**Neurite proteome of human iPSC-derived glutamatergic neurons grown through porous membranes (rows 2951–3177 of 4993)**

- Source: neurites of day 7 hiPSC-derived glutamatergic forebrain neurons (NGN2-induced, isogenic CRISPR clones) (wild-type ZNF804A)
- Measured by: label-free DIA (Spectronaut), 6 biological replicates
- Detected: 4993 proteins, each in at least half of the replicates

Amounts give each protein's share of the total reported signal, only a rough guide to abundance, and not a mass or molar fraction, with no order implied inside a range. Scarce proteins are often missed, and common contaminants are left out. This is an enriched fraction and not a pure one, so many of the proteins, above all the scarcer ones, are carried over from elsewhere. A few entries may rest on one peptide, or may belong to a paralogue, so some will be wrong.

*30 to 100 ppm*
Alanine--tRNA ligase, mitochondrial (AARS2); Lysophosphatidylserine lipase ABHD12 (ABHD12); Monoacylglycerol lipase ABHD6 (ABHD6); 3-ketoacyl-CoA thiolase, peroxisomal (ACAA1); Isobutyryl-CoA dehydrogenase, mitochondrial (ACAD8); Arf-GAP with coiled-coil, ANK repeat and PH domain-containing protein 3 (ACAP3); Acyl-CoA-binding domain-containing protein 6 (ACBD6); Activity-dependent neuroprotector homeobox protein (ADNP); RAC-gamma serine/threonine-protein kinase (AKT3); E3 ubiquitin-protein ligase AMFR (AMFR); Serine/threonine-protein phosphatase 6 regulatory ankyrin repeat subunit A (ANKRD28); DCC-interacting protein 13-beta (APPL2); ADP-ribosylation factor GTPase-activating protein 3 (ARFGAP3); ADP-ribosylation factor-like protein 5B (ARL5B/ARL5A); Arylsulfatase F (ARSF); Set1/Ash2 histone methyltransferase complex subunit ASH2 (ASH2L); Tether containing UBX domain for GLUT4 (ASPSCR1); Isoaspartyl peptidase/L-asparaginase (ASRGL1); Late secretory pathway protein AVL9 homolog (AVL9); Galactosylgalactosylxylosylprotein 3-beta-glucuronosyltransferase 3 (B3GAT3); BAG family molecular chaperone regulator 1 (BAG1); BRCA2 and CDKN1A-interacting protein (BCCIP); Dehydrogenase/reductase SDR family member 6 (BDH2); Complement C3 (C3); Coiled-coil domain-containing protein 160 (CCDC160).
Coiled-coil domain-containing protein 22 (CCDC22); PAT complex subunit CCDC47 (CCDC47); Coiled-coil domain-containing protein 50 (CCDC50); Cerebral cavernous malformations 2 protein (CCM2); CGG triplet repeat-binding protein 1 (CGGBP1); Chitinase domain-containing protein 1 (CHID1); Rab proteins geranylgeranyltransferase component A 2 (CHML); Chordin-like protein 2 (CHRDL2); CDGSH iron-sulfur domain-containing protein 1 (CISD1); CXADR-like membrane protein (CLMP); Mitochondrial disaggregase (CLPB); Contactin-associated protein 1 (CNTNAP1); Cytochrome c oxidase assembly factor 3 homolog, mitochondrial (COA3); Collagen alpha-1(XXVI) chain (COL26A1); Cytochrome c oxidase subunit 7A2-like, mitochondrial (COX7A2L); Casein kinase I isoform gamma-1 (CSNK1G1); Lariat debranching enzyme (DBR1); Discoidin, CUB and LCCL domain-containing protein 2 (DCBLD2); Dynactin subunit 6 (DCTN6); Putative DENN domain-containing protein 10 B (DENND10P1/DENND10); Dehydrogenase/reductase SDR family member 4 (DHRS4); 2-oxoadipate dehydrogenase complex component E1 (DHTKD1); ATP-dependent RNA helicase DHX29 (DHX29); Endoribonuclease Dicer (DICER1); Delta-like protein 3 (DLL3).
DnaJ homolog subfamily B member 1 (DNAJB1); DnaJ homolog subfamily B member 2 (DNAJB2); Zinc finger protein ubi-d4 (DPF2); Desmoplakin (DSP); EF-hand domain-containing protein D2 (EFHD2); EH domain-binding protein 1 (EHBP1); Zinc phosphodiesterase ELAC protein 2 (ELAC2); Ectonucleoside triphosphate diphosphohydrolase 6 (ENTPD6); Band 4.1-like protein 5 (EPB41L5); Mammalian ependymin-related protein 1 (EPDR1); EPM2A-interacting protein 1 (EPM2AIP1); Ena/VASP-like protein (EVL); Protein FAM117B (FAM117B); Protein FAM171A1 (FAM171A1); Fer-1-like protein 6 (FER1L6); FLYWCH family member 2 (FLYWCH2); Protein farnesyltransferase subunit beta (FNTB); Large ribosomal subunit protein mL64 (GADD45GIP1); Golgi-specific brefeldin A-resistance guanine nucleotide exchange factor 1 (GBF1); ARF GTPase-activating protein GIT2 (GIT2); Guanine nucleotide-binding protein G(I)/G(S)/G(O) subunit gamma-4 (GNG4); Golgin subfamily A member 2 (GOLGA2); Protein GOLM2 (GOLM2); G-patch domain and KOW motifs-containing protein (GPKOW); General transcription factor IIF subunit 1 (GTF2F1).
General transcription factor IIH subunit 1 (GTF2H1); E3 ubiquitin-protein ligase HECTD3 (HECTD3); Beta-hexosaminidase subunit alpha (HEXA); Protein Hook homolog 3 (HOOK3); Heat shock 70 kDa protein 14 (HSPA14); Integrin-linked kinase-associated serine/threonine phosphatase 2C (ILKAP); Insulin, isoform 2 (INS-IGF2/INS); Integrin alpha-7 (ITGA7); Lysine-specific demethylase 5A (KDM5A); Kinesin family member 1Bbeta isoform II (KIF1B); Kelch-like protein 9 (KLHL9); Legumain (LGMN); Putative RNA-binding protein Luc7-like 1 (LUC7L); LysM and putative peptidoglycan-binding domain-containing protein 1 (LYSMD1); Stress-activated protein kinase JNK (MAPK10); Mitogen-activated protein kinase 7 (MAPK7); C-Jun-amino-terminal kinase-interacting protein 2 (MAPK8IP2); DNA replication licensing factor MCM4 (MCM4); Chromatin modification-related protein MEAF6 (MEAF6); Mesoderm-specific transcript homolog protein (MEST); N(6)-adenosine-methyltransferase catalytic subunit METTL3 (METTL3); Transport and Golgi organization protein 1 homolog (MIA3); E3 ubiquitin-protein ligase makorin-2 (MKRN2); Large ribosomal subunit protein bL27m (MRPL27); Methylenetetrahydrofolate reductase (NADPH) (MTHFR).
Phosphatidylinositol-3-phosphate phosphatase MTMR7 (MTMR7); Serine/threonine-protein kinase mTOR (MTOR); Alpha-N-acetylglucosaminidase (NAGLU); NADH dehydrogenase [ubiquinone] 1 subunit C2 (NDUFC2); NF-kappa-B inhibitor-interacting Ras-like protein 2 (NKIRAS2); Nucleoside diphosphate kinase homolog 7 (NME7); Nucleolar protein 4-like (NOL4L); 7-methylguanosine phosphate-specific 5'-nucleotidase (NT5C3B); U8 snoRNA-decapping enzyme (NUDT16); Bis(5'-nucleosyl)-tetraphosphatase [asymmetrical] (NUDT2); Nuclear pore complex protein Nup85 (NUP85); tRNA N6-adenosine threonylcarbamoyltransferase (OSGEP); Serine/threonine-protein kinase PAK 4 (PAK4); Palladin (PALLD); Phenazine biosynthesis-like domain-containing protein (PBLD); Protocadherin-1 (PCDH1); Phosphorylated adapter RNA export protein (PHAX); PHD and RING finger domain-containing protein 1 (PHRF1); GPI-anchor transamidase (PIGK); Serine/threonine-protein kinase N1 (PKN1); Lysosomal phospholipase A and acyltransferase (PLA2G15); Polymerase delta-interacting protein 3 (POLDIP3); Protein phosphatase inhibitor 2 (PPP1R2/PPP1R2B); Protein kinase C epsilon type (PRKCE); Pre-mRNA-processing factor 6 (PRPF6).
Ribose-phosphate pyrophosphokinase 2 (PRPS2); Inactive tyrosine-protein kinase 7 (PTK7); Tyrosine-protein phosphatase non-receptor type 12 (PTPN12); Ras-related protein Rab-6D (RAB6D/RAB6C); Rab GTPase-activating protein 1-like (RABGAP1L); Ran-binding protein 9 (RANBP9); Rap1 GTPase-activating protein 2 (RAP1GAP2); RNA-binding protein 43 (RBM43); RNA-binding protein 7 (RBM7); Receptor expression-enhancing protein 2 (REEP2); Rho-related GTP-binding protein RhoC (RHOC); RAD50-interacting protein 1 (RINT1); Serine/threonine-protein kinase RIO3 (RIOK3); Large ribosomal subunit protein eL20 (RPL18A); Regulation of nuclear pre-mRNA domain-containing protein 1A (RPRD1A); Protein S100-A2 (S100A2); SR-related and CTD-associated factor 4 (SCAF4); 45 kDa calcium-binding protein (SDF4); Selenoprotein H (SELENOH); Leukocyte elastase inhibitor (SERPINB1); SH3 domain-binding glutamic acid-rich-like protein 2 (SH3BGRL2); Endophilin-A1 (SH3GL2); Sigma non-opioid intracellular receptor 1 (SIGMAR1); Mitochondrial carnitine/acylcarnitine carrier protein (SLC25A20); Sodium-coupled neutral amino acid transporter 7 (SLC38A7).
Zinc transporter ZIP6 (SLC39A6); High affinity cationic amino acid transporter 1 (SLC7A1); Sphingomyelin phosphodiesterase 3 (SMPD3); Sorting nexin-17 (SNX17); Maspardin (SPG21); Starch-binding domain-containing protein 1 (STBD1); Succinate--CoA ligase [GDP-forming] subunit beta, mitochondrial (SUCLG2); Phosphatidate cytidylyltransferase, mitochondrial (TAMM41); TBC1 domain family member 13 (TBC1D13); T-complex protein 11-like protein 1 (TCP11L1); THUMP domain-containing protein 1 (THUMPD1); Transmembrane protein 200A (TMEM200A); Transmembrane protein 65 (TMEM65); Trinucleotide repeat-containing gene 6A protein (TNRC6A/TNRC6C); Torsin-1A (TOR1A); Torsin-1A-interacting protein 1 (TOR1AIP1); E3 ubiquitin-protein ligase TRIM21 (TRIM21); Transcription intermediary factor 1-alpha (TRIM24); CCA tRNA nucleotidyltransferase 1, mitochondrial (TRNT1); Tetratricopeptide repeat protein 27 (TTC27); Ubiquitin-conjugating enzyme E2 Q1 (UBE2Q1); Ubiquitin-fold modifier 1 (UFM1); WD repeat-containing protein 13 (WDR13); pre-mRNA 3' end processing protein WDR33 (WDR33); Xyloside xylosyltransferase 1 (XXYLT1).
Protein YIPF5 (YIPF5); Protein YIPF6 (YIPF6); YTH domain-containing family protein 2 (YTHDF2); Zinc finger CCCH domain-containing protein 15 (ZC3H15); Zinc finger MYM-type protein 2 (ZMYM2); Zinc finger protein 579 (ZNF579).

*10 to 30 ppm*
MICOS complex subunit MIC26 (APOO); Cotranscriptional regulator ARB2A (ARB2A); ADP-ribosylation factor-like protein 2-binding protein (ARL2BP); Arylsulfatase B (ARSB); Bridge-like lipid transfer protein family member 2 (BLTP2); BSD domain-containing protein 1 (BSDC1); Cerebellin-1 (CBLN1); Centrosomal protein of 170 kDa protein B (CEP170B); Casein kinase I isoform alpha (CSNK1A1); Aspartate--tRNA ligase, mitochondrial (DARS2); ATP-dependent RNA helicase DDX3Y (DDX3Y); Translation initiation factor eIF2B subunit beta (EIF2B2); Ketosamine-3-kinase (FN3KRP); Probable E3 ubiquitin-protein ligase HERC4 (HERC4); High mobility group protein HMG-I/HMG-Y (HMGA1); Importin-11 (IPO11).
Melanoma-associated antigen D4 (MAGED4); Major facilitator superfamily domain-containing protein 10 (MFSD10); Multiple inositol polyphosphate phosphatase 1 (MINPP1); Myeloid leukemia factor 2 (MLF2); Ribosome quality control complex subunit NEMF (NEMF); Nuclear pore complex protein Nup153 (NUP153); Proton-activated chloride channel (PACC1); Programmed cell death protein 5 (PDCD5); Retinal rod rhodopsin-sensitive cGMP 3',5'-cyclic phosphodiesterase subunit delta (PDE6D); Peroxisomal targeting signal 1 receptor (PEX5); PHD finger protein 23 (PHF23); Plexin-A2 (PLXNA2); Plexin-B2 (PLXNB2); Protein O-mannose kinase (POMK); Serine/threonine-protein phosphatase 2B catalytic subunit gamma isoform (PPP3CC); Pseudouridylate synthase 7 homolog (PUS7).
Required for meiotic nuclear division protein 1 homolog (RMND1); Ribonucleoside-diphosphate reductase subunit M2 B (RRM2B); Protein CBFA2T1 (RUNX1T1); RUS family member 1 (RUSF1); Protein SEC13 homolog (SEC13); U1 small nuclear ribonucleoprotein C (SNRPC); Sin3 histone deacetylase corepressor complex component SDS3 (SUDS3); Synaptotagmin-7 (SYT7); Tubulin-specific chaperone cofactor E-like protein (TBCEL); Transmembrane and ubiquitin-like domain-containing protein 1 (TMUB1); Versican core protein (VCAN); Vacuolar protein sorting-associated protein 8 homolog (VPS8); Y-box-binding protein 3 (YBX3); AN1-type zinc finger protein 1 (ZFAND1).